# Fatty acids in mitochondria of wild-type human U2OS cells fed linoleic acid

Human U2OS osteosarcoma cells were supplemented with linoleic acid (18:2), an essential omega-6 fatty acid, and compared with untreated cells. Crude mitochondria were isolated, fatty acids were released by alkaline hydrolysis, and they were quantified by liquid chromatography–tandem mass spectrometry.

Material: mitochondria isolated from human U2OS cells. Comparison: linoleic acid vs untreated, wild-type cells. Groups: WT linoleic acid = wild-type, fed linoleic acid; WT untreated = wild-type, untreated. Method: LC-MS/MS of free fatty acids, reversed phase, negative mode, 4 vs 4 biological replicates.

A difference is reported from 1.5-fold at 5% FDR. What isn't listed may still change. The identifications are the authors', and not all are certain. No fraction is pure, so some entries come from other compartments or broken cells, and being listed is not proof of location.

Of 15 compounds tested, 2 were higher and none lower in “WT linoleic acid” than in “WT untreated”.

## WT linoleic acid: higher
FA 18:3: 5.1-fold, q=0.01; FA 18:2: 2.8-fold, q=0.01.

Linoleic acid rises, and an 18:3 species rises even more. This is consistent with delta-6 desaturation of the supplied fatty acid into gamma-linolenic acid, though the isomer is not resolved.